**SCO6981, probable ABC transport protein_ ATP-binding component. in Streptomyces coelicolor**

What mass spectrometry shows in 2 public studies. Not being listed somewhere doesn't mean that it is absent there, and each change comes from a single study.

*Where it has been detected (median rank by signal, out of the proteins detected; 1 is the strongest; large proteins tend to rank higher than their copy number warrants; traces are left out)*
  cultured cells [#680 of 1900 (2 studies, 330 to 1000)]

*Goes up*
  M1152 vs M145 at 33 h after inoculation [mycelium of Streptomyces coelicolor M1152 from batch fermentations vs mycelium of Streptomyces coelicolor M145 from batch fermentations]: quantified only in M1152 33 h (n=3)

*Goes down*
  65 h vs 33 h after inoculation (after vs before phosphate depletion) [mycelium of Streptomyces coelicolor M1152 from batch fermentations]: quantified only in M1152 33 h (n=3)